## LOC100777319 – Uncharacterized protein in Glycine max

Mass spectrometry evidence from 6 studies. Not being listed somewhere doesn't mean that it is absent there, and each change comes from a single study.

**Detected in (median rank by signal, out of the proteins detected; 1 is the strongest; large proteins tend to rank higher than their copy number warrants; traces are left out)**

• root; rank 550 of 5500 (1 study)
• seed; rank 460 of 3500 (1 study)
• leaf; rank 780 of 4500 (2 studies, 740 to 810)
• radicle; rank 810 of 3100 (1 study)
• alternative protein food; rank 1300 of 4300 (1 study)